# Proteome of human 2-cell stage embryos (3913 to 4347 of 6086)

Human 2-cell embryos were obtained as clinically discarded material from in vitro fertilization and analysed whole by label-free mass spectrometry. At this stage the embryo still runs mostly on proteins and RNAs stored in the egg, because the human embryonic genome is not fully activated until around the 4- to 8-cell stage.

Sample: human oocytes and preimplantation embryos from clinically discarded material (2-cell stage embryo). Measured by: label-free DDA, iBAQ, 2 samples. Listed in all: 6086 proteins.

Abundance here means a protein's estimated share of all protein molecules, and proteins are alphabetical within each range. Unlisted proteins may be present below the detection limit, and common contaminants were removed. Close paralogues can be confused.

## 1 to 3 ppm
- AP2-associated protein kinase 1 (AAK1)
- ATP-binding cassette sub-family C member 4 (ABCC4)
- Actin-binding LIM protein 2 (ABLIM2)
- Ankyrin repeat and BTB/POZ domain-containing protein 2 (ABTB2)
- Acyl-CoA-binding domain-containing protein 6 (ACBD6)
- Tartrate-resistant acid phosphatase type 5 (ACP5)
- Adenosine deaminase 2 (ADA2)
- Disintegrin and metalloproteinase domain-containing protein 10 (ADAM10)
- Adhesion G protein-coupled receptor B2 (ADGRB2)
- Adenylosuccinate synthetase isozyme 1 (ADSS1)
- N(4)-(beta-N-acetylglucosaminyl)-L-asparaginase (AGA)
- S-adenosylhomocysteine hydrolase-like protein 1 (AHCYL1)
- A-kinase anchor protein 9 (AKAP9)
- Proline-rich AKT1 substrate 1 (AKT1S1)
- 5-aminolevulinate synthase, non-specific, mitochondrial (ALAS1)
- Activating molecule in BECN1-regulated autophagy protein 1 (AMBRA1)
- Angiomotin (AMOT)
- AMP deaminase 3 (AMPD3)
- Protein angel homolog 2 (ANGEL2)
- Ankyrin repeat domain-containing protein 40 (ANKRD40)
- tRNA endonuclease ANKZF1 (ANKZF1)
- Anthrax toxin receptor 2 (ANTXR2)
- AP-4 complex subunit beta-1 (AP4B1)
- Amyloid beta precursor protein binding family B member 2 (APBB2)
- Brefeldin A-inhibited guanine nucleotide-exchange protein 2 (ARFGEF2)
- Brefeldin A-inhibited guanine nucleotide-exchange protein 3 (ARFGEF3)
- Rho guanine nucleotide exchange factor 4 (ARHGEF4)
- Rho guanine nucleotide exchange factor 40 (ARHGEF40)
- AT-rich interactive domain-containing protein 1A (ARID1A)
- ADP-ribosylation factor-like protein 2-binding protein (ARL2BP)
- Armadillo repeat-containing protein 5 (ARMC5)
- Armadillo repeat-containing X-linked protein 3 (ARMCX3)
- Beta-arrestin-2 (ARRB2)
- Arylsulfatase B (ARSB)
- Set1/Ash2 histone methyltransferase complex subunit ASH2 (ASH2L)
- Plasma membrane calcium-transporting ATPase 4 (ATP2B4)
- Probable phospholipid-transporting ATPase IIA (ATP9A)
- Attractin (ATRN)
- BCAS3 microtubule associated cell migration factor (BCAS3)
- B-cell lymphoma/leukemia 10 (BCL10)
- Bcl-2-like protein 12 (BCL2L12)
- Betaine--homocysteine S-methyltransferase 1 (BHMT)
- Bridging integrator 3 (BIN3)
- Biogenesis of lysosome-related organelles complex 1 subunit 1 (BLOC1S1)
- Biogenesis of lysosome-related organelles complex 1 subunit 3 (BLOC1S3)
- BolA-like protein 3 (BOLA3)
- Bromodomain and WD repeat-containing protein 1 (BRWD1)
- BSD domain-containing protein 1 (BSDC1)
- F-box/WD repeat-containing protein 1A (BTRC)
- Protein BUD31 homolog (BUD31)
- Uncharacterized protein C6orf132 (C6orf132)
- Calcium/calmodulin-dependent protein kinase type II subunit gamma (CAMK2G)
- Calmodulin-regulated spectrin-associated protein 2 (CAMSAP2)
- Carnosine N-methyltransferase (CARNMT1)
- Chromobox protein homolog 5 (CBX5)
- Coiled-coil and C2 domain-containing protein 1A (CC2D1A)
- Coiled-coil domain-containing protein 120 (CCDC120)
- CCN family member 2 (CCN2)
- Cyclin-C (CCNC)
- Cell division control protein 45 homolog (CDC45)
- Cyclin-dependent kinase 10 (CDK10)
- Cyclin-dependent kinase 2 (CDK2)
- Cadherin EGF LAG seven-pass G-type receptor 3 (CELSR3)
- Centromere protein M (CENPM)
- Centrosomal protein of 120 kDa (CEP120)
- Centrosomal protein of 131 kDa (CEP131)
- Centrosomal protein of 192 kDa (CEP192)
- Centrosomal protein of 72 kDa (CEP72)
- Centrosomal protein of 85 kDa (CEP85)
- Cingulin-like protein 1 (CGNL1)
- Chromodomain-helicase-DNA-binding protein 3 (CHD3)
- Chromodomain-helicase-DNA-binding protein 7 (CHD7)
- Choline dehydrogenase, mitochondrial (CHDH)
- Charged multivesicular body protein 1b (CHMP1B)
- Inhibitor of nuclear factor kappa-B kinase subunit alpha (CHUK)
- Dual specificity protein kinase CLK4 (CLK4)
- Protein CLN8 (CLN8)
- Leukocyte cell-derived chemotaxin 1 (CNMD)
- Cleavage and polyadenylation specificity factor subunit 1 (CPSF1)
- Cyclic AMP-responsive element-binding protein 1 (CREB1)
- Very large A-kinase anchor protein (CRYBG3)
- RNA polymerase II subunit A C-terminal domain phosphatase (CTDP1)
- Collagen triple helix repeat-containing protein 1 (CTHRC1)
- Dystroglycan 1 (DAG1)
- DDB1- and CUL4-associated factor 1 (DCAF1)
- m7GpppX diphosphatase (DCPS)
- DCN1-like protein 3 (DCUN1D3)
- Triacylglycerol hydrolase DDHD2 (DDHD2)
- Probable ATP-dependent RNA helicase DDX17 (DDX17)
- Probable ATP-dependent RNA helicase DDX46 (DDX46)
- ATP-dependent RNA helicase DDX50 (DDX50)
- Probable ATP-dependent RNA helicase DDX59 (DDX59)
- Deformed epidermal autoregulatory factor 1 homolog (DEAF1)
- Density-regulated protein (DENR)
- 2-oxoadipate dehydrogenase complex component E1 (DHTKD1)
- Probable ATP-dependent RNA helicase DHX35 (DHX35)
- ATP-dependent RNA helicase A (DHX9)
- H/ACA ribonucleoprotein complex subunit DKC1 (DKC1)
- Disks large homolog 1 (DLG1)
- DnaJ homolog subfamily C member 7 (DNAJC7)
- Dedicator of cytokinesis protein 11 (DOCK11)
- Dolichyldiphosphatase 1 (DOLPP1)
- Protein DOP1A (DOP1A)
- DNA damage-regulated autophagy modulator protein 2 (DRAM2)
- Dymeclin (DYM)
- Cytoplasmic dynein 2 heavy chain 1 (DYNC2H1)
- Dysferlin (DYSF)
- Transcription factor E2F6 (E2F6)
- Enhancer of mRNA-decapping protein 3 (EDC3)
- Zinc phosphodiesterase ELAC protein 2 (ELAC2)
- Elongator complex protein 1 (ELP1)
- Elongator complex protein 3 (ELP3)
- Band 4.1-like protein 5 (EPB41L5)
- Suppressyn (ERVH48-1)
- Exostosin-like 3 (EXTL3)
- Acyl-CoA 6-desaturase (FADS2)
- Membrane protein FAM174B (FAM174B)
- Fanconi anemia group F protein (FANCF)
- Fanconi anemia group G protein (FANCG)
- Fas-activated serine/threonine kinase (FASTK)
- F-box/LRR-repeat protein 15 (FBXL15)
- F-box/LRR-repeat protein 7 (FBXL7)
- F-box only protein 17 (FBXO17)
- F-box only protein 30 (FBXO30)
- F-box only protein 44 (FBXO44)
- Protein fem-1 homolog A (FEM1A)
- FYVE, RhoGEF and PH domain-containing protein 1 (FGD1)
- FYVE, RhoGEF and PH domain-containing protein 3 (FGD3)
- Fibroblast growth factor receptor 4 (FGFR4)
- Fidgetin-like protein 1 (FIGNL1)
- Peptidyl-prolyl cis-trans isomerase FKBP10 (FKBP10)
- Flotillin-2 (FLOT2)
- Focadhesin (FOCAD)
- Forkhead box protein K2 (FOXK2)
- Fucose-1-phosphate guanylyltransferase (FPGT)
- FERM domain-containing protein 8 (FRMD8)
- Gamma-aminobutyric acid receptor subunit alpha-3 (GABRA3)
- Lysophospholipase D GDPD1 (GDPD1)
- ADP-ribosylation factor-binding protein GGA3 (GGA3)
- GMP synthase [glutamine-hydrolyzing] (GMPS)
- Guanine nucleotide-binding protein subunit alpha-12 (GNA12)
- Guanine nucleotide-binding protein G(i) subunit alpha-3 (GNAI3)
- Guanine nucleotide-binding protein subunit beta-4 (GNB4)
- N-acetylglucosamine-1-phosphotransferase subunits alpha/beta (GNPTAB)
- Golgi SNAP receptor complex member 1 (GOSR1)
- G patch domain-containing protein 8 (GPATCH8)
- Glypican-1 (GPC1)
- Glycerol-3-phosphate dehydrogenase 1-like protein (GPD1L)
- Transcription initiation factor IIA subunit 1 (GTF2A1)
- General transcription factor IIF subunit 2 (GTF2F2)
- General transcription factor II-I repeat domain-containing protein 1 (GTF2IRD1)
- General transcription factor 3C polypeptide 4 (GTF3C4)
- HAUS augmin-like complex subunit 6 (HAUS6)
- Histone deacetylase 5 (HDAC5)
- E3 ubiquitin-protein ligase HECTD3 (HECTD3)
- Protein HGH1 homolog (HGH1)
- 3-hydroxyisobutyrate dehydrogenase, mitochondrial (HIBADH)
- Protein HID1 (HID1)
- Abasic site processing protein HMCES (HMCES)
- SWI/SNF-related matrix-associated actin-dependent regulator of chromatin subfamily E member 1-related (HMG20B)
- Sarcoplasmic reticulum histidine-rich calcium-binding protein (HRC)
- Putative heat shock protein HSP 90-alpha A4 (HSP90AA4P)
- Heat shock 70 kDa protein 12B (HSPA12B)
- Intraflagellar transport protein 80 homolog (IFT80)
- Immunoglobulin superfamily member 1 (IGSF1)
- Protein Red (IK)
- Integrin-linked kinase-associated serine/threonine phosphatase 2C (ILKAP)
- Phosphatidylinositide phosphatase SAC2 (INPP5F)
- Phosphatidylinositol 4,5-bisphosphate 5-phosphatase A (INPP5J)
- Integrator complex subunit 10 (INTS10)
- Importin-13 (IPO13)
- Immunity-related GTPase family Q protein (IRGQ)
- Ubiquitin-like protein ISG15 (ISG15)
- Probable JmjC domain-containing histone demethylation protein 2C (JMJD1C)
- Kalirin (KALRN)
- E3 ubiquitin-protein ligase KCMF1 (KCMF1)
- BTB/POZ domain-containing adapter for CUL3-mediated RhoA degradation protein 3 (KCTD10)
- BTB/POZ domain-containing protein KCTD14 (KCTD14)
- Lysine-specific demethylase 3B (KDM3B)
- Uncharacterized protein KIAA1958 (KIAA1958)
- Uncharacterized protein KIAA2013 (KIAA2013)
- Kinesin-like protein KIF1C (KIF1C)
- Kinesin heavy chain isoform 5C (KIF5C)
- Kinesin-associated protein 3 (KIFAP3)
- Kinesin light chain 3 (KLC3)
- Kinetochore-associated protein 1 (KNTC1)
- Lysine-rich coiled-coil protein 1 (KRCC1)
- LINE-1 retrotransposable element ORF1 protein (L1RE1)
- Leucine--tRNA ligase, mitochondrial (LARS2)
- Protein ERGIC-53 (LMAN1)
- Lon protease homolog 2, peroxisomal (LONP2)
- Leucine-rich repeat flightless-interacting protein 2 (LRRFIP2)
- Leucine-rich repeat and WD repeat-containing protein 1 (LRWD1)
- Protein LSM12 (LSM12)
- ADP-ribose glycohydrolase MACROD1 (MACROD1)
- Mannosyl-oligosaccharide 1,2-alpha-mannosidase IA (MAN1A1)
- C-Jun-amino-terminal kinase-interacting protein 3 (MAPK8IP3)
- Myristoylated alanine-rich C-kinase substrate (MARCKS)
- Midasin (MDN1)
- Alpha-1,3-mannosyl-glycoprotein 2-beta-N-acetylglucosaminyltransferase (MGAT1)
- MLX-interacting protein (MLXIP)
- Mortality factor 4-like protein 1 (MORF4L1)
- 3-mercaptopyruvate sulfurtransferase (MPST)
- Double-strand break repair protein MRE11 (MRE11)
- Large ribosomal subunit protein mL39 (MRPL39)
- Transcription termination factor 3, mitochondrial (MTERF3)
- Methylenetetrahydrofolate reductase (NADPH) (MTHFR)
- Maturin (MTURN)
- Myosin light chain kinase, smooth muscle (MYLK)
- Unconventional myosin-X (MYO10)
- Mitotic-spindle organizing protein 2A (MZT2A)
- N-alpha-acetyltransferase 15, NatA auxiliary subunit (NAA15)
- Neuron navigator 1 (NAV1)
- Nck-associated protein 1 (NCKAP1)
- NADPH-dependent diflavin oxidoreductase 1 (NDOR1)
- Nectin-2 (NECTIN2)
- NF-X1-type zinc finger protein NFXL1 (NFXL1)
- NK-tumor recognition protein (NKTR)
- Polynucleotide 5'-hydroxyl-kinase NOL9 (NOL9)
- Carboxyl-terminal PDZ ligand of neuronal nitric oxide synthase protein (NOS1AP)
- RNA-binding protein Nova-1 (NOVA1)
- GATOR1 complex protein NPRL3 (NPRL3)
- Nuclear respiratory factor 1 (NRF1)
- 5'(3')-deoxyribonucleotidase, cytosolic type (NT5C)
- Diphosphoinositol polyphosphate phosphohydrolase 2 (NUDT4)
- Nuclear pore complex protein Nup155 (NUP155)
- Nucleoporin NUP188 (NUP188)
- Nucleoporin p58/p45 (NUP58)
- UDP-N-acetylglucosamine--peptide N-acetylglucosaminyltransferase 110 kDa subunit (OGT)
- Oxysterol-binding protein-related protein 11 (OSBPL11)
- Ubiquitin thioesterase OTUB2 (OTUB2)
- Inactive ubiquitin thioesterase OTULINL (OTULINL)
- Phosphofurin acidic cluster sorting protein 1 (PACS1)
- PAN2-PAN3 deadenylation complex catalytic subunit PAN2 (PAN2)
- Poly [ADP-ribose] polymerase 2 (PARP2)
- PAS domain-containing serine/threonine-protein kinase (PASK)
- POZ-, AT hook-, and zinc finger-containing protein 1 (PATZ1)
- Lymphokine-activated killer T-cell-originated protein kinase (PBK)
- Protocadherin-7 (PCDH7)
- Pre-mRNA cleavage complex 2 protein Pcf11 (PCF11)
- Polycomb group RING finger protein 2 (PCGF2)
- Programmed cell death protein 10 (PDCD10)
- Phosducin-like protein (PDCL)
- Myomegalin (PDE4DIP)
- PDZ and LIM domain protein 5 (PDLIM5)
- Peroxisomal biogenesis factor 3 (PEX3)
- Phagosome assembly factor 1 (PHAF1)
- Polyhomeotic-like protein 1 (PHC1)
- Pleckstrin homology-like domain family A member 3 (PHLDA3)
- Phosphatidylinositol 4-kinase alpha (PI4KA)
- E3 SUMO-protein ligase PIAS1 (PIAS1)
- PRKCA-binding protein (PICK1)
- Phosphatidylinositol 4-phosphate 5-kinase type-1 alpha (PIP5K1A)
- Pirin (PIR)
- Serine/threonine-protein kinase N1 (PKN1)
- 1-phosphatidylinositol 4,5-bisphosphate phosphodiesterase eta-1 (PLCH1)
- Pleckstrin homology domain-containing family A member 5 (PLEKHA5)
- Pleckstrin homology domain-containing family A member 6 (PLEKHA6)
- Pleckstrin homology domain-containing family A member 7 (PLEKHA7)
- Pleckstrin homology domain-containing family B member 2 (PLEKHB2)
- Perilipin-2 (PLIN2)
- Plexin-D1 (PLXND1)
- Bifunctional polynucleotide phosphatase/kinase (PNKP)
- Paraneoplastic antigen Ma1 (PNMA1)
- Purine nucleoside phosphorylase (PNP)
- DNA-directed RNA polymerase I subunit RPA1 (POLR1A)
- DNA-directed RNA polymerase I subunit RPA43 (POLR1F)
- DNA-directed RNA polymerase II subunit GRINL1A (POLR2M)
- Liprin-beta-2 (PPFIBP2)
- Periphilin-1 (PPHLN1)
- RING-type E3 ubiquitin-protein ligase PPIL2 (PPIL2)
- Protein phosphatase 1E (PPM1E)
- Protein phosphatase 1 regulatory subunit 35 (PPP1R35)
- Serine/threonine-protein phosphatase 2A 65 kDa regulatory subunit A beta isoform (PPP2R1B)
- Serine/threonine-protein phosphatase 2A 56 kDa regulatory subunit alpha isoform (PPP2R5A)
- Serine/threonine-protein phosphatase 4 regulatory subunit 4 (PPP4R4)
- PR domain zinc finger protein 10 (PRDM10)
- PR domain zinc finger protein 2 (PRDM2)
- cAMP-dependent protein kinase type II-beta regulatory subunit (PRKAR2B)
- Protein arginine N-methyltransferase 7 (PRMT7)
- Proline-rich protein 11 (PRR11)
- Protein PRR14L (PRR14L)
- Phosphoserine phosphatase (PSPH)
- Queuine tRNA-ribosyltransferase catalytic subunit 1 (QTRT1)
- Queuine tRNA-ribosyltransferase accessory subunit 2 (QTRT2)
- Rab11 family-interacting protein 2 (RAB11FIP2)
- Ras-related protein Rab-7L1 (RAB29)
- Guanine nucleotide exchange factor for Rab-3A (RAB3IL1)
- Guanine nucleotide exchange factor MSS4 (RABIF)
- RPA-related protein RADX (RADX)
- RAF proto-oncogene serine/threonine-protein kinase (RAF1)
- Ras GTPase-activating protein 3 (RASA3)
- Ribonucleoprotein PTB-binding 1 (RAVER1)
- E3 ubiquitin-protein ligase RBBP6 (RBBP6)
- RNA binding protein fox-1 homolog 2 (RBFOX2/RBFOX1)
- RNA-binding protein 27 (RBM27)
- RNA-binding protein 6 (RBM6)
- Mitochondrial Rho GTPase 2 (RHOT2)
- Serine/threonine-protein kinase RIO1 (RIOK1)
- Serine/threonine-protein kinase RIO3 (RIOK3)
- RecQ-mediated genome instability protein 2 (RMI2)
- E3 ubiquitin-protein ligase RNF135 (RNF135)
- RING finger protein 214 (RNF214)
- Rho-associated protein kinase 1 (ROCK1)
- Rho-associated protein kinase 2 (ROCK2)
- Inactive tyrosine-protein kinase transmembrane receptor ROR1 (ROR1)
- Ribosomal protein eL42-like (RPL36AL)
- Ribonuclease P protein subunit p30 (RPP30)
- Ribosome-binding protein 1 (RRBP1)
- Ribosomal L1 domain-containing protein 1 (RSL1D1)
- RNA polymerase-associated protein RTF1 homolog (RTF1)
- Protein S100-A9 (S100A9)
- SAC3 domain-containing protein 1 (SAC3D1)
- Sacsin (SACS)
- SANT and BTB domain regulator of class switch recombination (SANBR)
- Protein scribble homolog (SCRIB)
- 45 kDa calcium-binding protein (SDF4)
- Semaphorin-6A (SEMA6A)
- Neuronal-specific septin-3 (SEPTIN3)
- Serpin B9 (SERPINB9)
- Splicing factor 3A subunit 1 (SF3A1)
- Splicing factor 3B subunit 1 (SF3B1)
- SHC SH2 domain-binding protein 1 (SHCBP1)
- Signal-induced proliferation-associated protein 1 (SIPA1)
- Homeobox protein SIX4 (SIX4)
- Solute carrier family 12 member 4 (SLC12A4)
- Monocarboxylate transporter 4 (SLC16A3)
- Mitochondrial adenyl nucleotide antiporter SLC25A25 (SLC25A25)
- Mitochondrial basic amino acids transporter (SLC25A29)
- Long-chain fatty acid transport protein 2 (SLC27A2)
- Solute carrier family 2, facilitated glucose transporter member 3 (SLC2A3/SLC2A14)
- Sodium bicarbonate cotransporter 3 (SLC4A7)
- Schlafen family member 5 (SLFN5)
- Protein smoothened (SMO)
- Clathrin coat assembly protein AP180 (SNAP91)
- SNF-related serine/threonine-protein kinase (SNRK)
- U1 small nuclear ribonucleoprotein 70 kDa (SNRNP70)
- SNW domain-containing protein 1 (SNW1)
- Sorting nexin-11 (SNX11)
- Sperm-associated antigen 7 (SPAG7)
- Spatacsin (SPG11)
- Spindlin interactor and repressor of chromatin-binding protein (SPINDOC)
- Protein SPT2 homolog (SPTY2D1)
- Sterol regulatory element-binding protein 2 (SREBF2)
- SLIT-ROBO Rho GTPase-activating protein 2 (SRGAP2)
- Suppressor of tumorigenicity 14 protein (ST14)
- STING ER exit protein (STEEP1)
- Striatin-interacting protein 1 (STRIP1)
- Striatin (STRN)
- Striatin-3 (STRN3)
- Syntaxin-17 (STX17)
- Suppressor of fused homolog (SUFU)
- SUN domain-containing protein 2 (SUN2)
- Transcription elongation factor SPT6 (SUPT6H)
- Synapsin-3 (SYN3)
- Transcription initiation factor TFIID subunit 2 (TAF2)
- Serine/threonine-protein kinase TAO1 (TAOK1)
- Antigen peptide transporter 1 (TAP1)
- Threonine--tRNA ligase, mitochondrial (TARS2)
- Protein TASOR 2 (TASOR2)
- Threonine aspartase 1 (TASP1)
- TBC1 domain family member 9B (TBC1D9B)
- Transducin beta-like protein 2 (TBL2)
- Transducin beta-like protein 3 (TBL3)
- Trichoplein keratin filament-binding protein (TCHP)
- Dimethyladenosine transferase 1, mitochondrial (TFB1M)
- TGF-beta receptor type-1 (TGFBR1)
- Thymidine kinase, cytosolic (TK1)
- Transducin-like enhancer protein 1 (TLE1)
- Translation machinery-associated protein 16 (TMA16)
- Transmembrane and coiled-coil domain protein 3 (TMCC3)
- Transmembrane protein 200A (TMEM200A)
- Transmembrane protein 223 (TMEM223)
- Protein O-mannosyl-transferase TMEM260 (TMEM260)
- Transmembrane protein 59 (TMEM59)
- Meckelin (TMEM67)
- Protein disulfide-isomerase TMX3 (TMX3)
- Tumor necrosis factor alpha-induced protein 8-like protein 1 (TNFAIP8L1)
- Tumor necrosis factor receptor superfamily member 1A (TNFRSF1A)
- Target of EGR1 protein 1 (TOE1)
- E3 ubiquitin-protein ligase TRIM23 (TRIM23)
- E3 ubiquitin-protein ligase TRIP12 (TRIP12)
- tRNA wybutosine-synthesizing protein 2 homolog (TRMT12)
- Probable tRNA (uracil-O(2)-)-methyltransferase (TRMT44)
- Short transient receptor potential channel 1 (TRPC1)
- Tetratricopeptide repeat protein 13 (TTC13)
- Tetratricopeptide repeat protein 19, mitochondrial (TTC19)
- Gamma-tubulin complex component 5 (TUBGCP5)
- Thymidylate synthase (TYMS)
- Ubiquitin-like protein 3 (UBL3)
- Ubiquitin-like protein 5 (UBL5)
- Ubiquilin-4 (UBQLN4)
- Putative E3 ubiquitin-protein ligase UBR7 (UBR7)
- Ubiquitin domain-containing protein 2 (UBTD2)
- Ubiquitin carboxyl-terminal hydrolase isozyme L5 (UCHL5)
- Ubiquitin carboxyl-terminal hydrolase 24 (USP24)
- Ubiquitin carboxyl-terminal hydrolase 35 (USP35)
- Ubiquitin carboxyl-terminal hydrolase 36 (USP36)
- U3 small nucleolar RNA-associated protein 6 homolog (UTP6)
- UV radiation resistance-associated gene protein (UVRAG)
- Guanine nucleotide exchange factor VAV3 (VAV3)
- Syndetin (VPS50)
- Vacuolar protein sorting-associated protein 54 (VPS54)
- Wings apart-like protein homolog (WAPL)
- Actin-binding protein WASF1 (WASF1)
- WD repeat-containing protein 35 (WDR35)
- WD repeat-containing protein 91 (WDR91)
- Wilms tumor protein 1-interacting protein (WTIP)
- Protein KIBRA (WWC1)
- Protein WWC2 (WWC2)
- Exportin-6 (XPO6)
- DNA repair protein XRCC1 (XRCC1)
- Endoribonuclease YbeY (YBEY)
- Protein YIPF4 (YIPF4)
- YTH domain-containing family protein 3 (YTHDF3)
- Zinc finger and BTB domain-containing protein 39 (ZBTB39)
- Zinc finger and BTB domain-containing protein 48 (ZBTB48)
- Zinc finger CCCH domain-containing protein 7A (ZC3H7A)
- Zinc finger CCCH-type antiviral protein 1 (ZC3HAV1)
- Abscission/NoCut checkpoint regulator (ZFYVE19)
- Zinc finger MYM-type protein 1 (ZMYM1)
- Zinc finger MYM-type protein 6 (ZMYM6)
- Zinc finger protein 133 (ZNF133)
- Zinc finger protein 148 (ZNF148)
- Zinc finger protein 212 (ZNF212)
- Zinc finger protein 35 (ZNF35)
- Zinc finger protein 385A (ZNF385A)
- E3 SUMO-protein ligase ZNF451 (ZNF451)
- Zinc finger protein 512 (ZNF512)
- Zinc finger protein 513 (ZNF513)
- Zinc finger protein 576 (ZNF576)
- Zinc finger protein 638 (ZNF638)
- Zinc finger protein 79 (ZNF79)
- Zinc finger protein 93 (ZNF93)
- Box C/D snoRNA protein 1 (ZNHIT6)